# FDX2, Isoform of A0A9L0RK06, Ferredoxin 2, Equus caballus [F6TCX8]

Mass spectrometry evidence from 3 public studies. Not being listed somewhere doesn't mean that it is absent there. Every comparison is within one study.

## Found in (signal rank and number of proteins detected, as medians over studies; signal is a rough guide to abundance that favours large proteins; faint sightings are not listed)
* left atrium: #570 of 2800 (2 studies, 430 to 720)
* right atrium: #660 of 3000 (1 study)
* left ventricle: #1700 of 3600 (2 studies, 550 to 2900)
* right ventricle: #3200 of 4600 (1 study)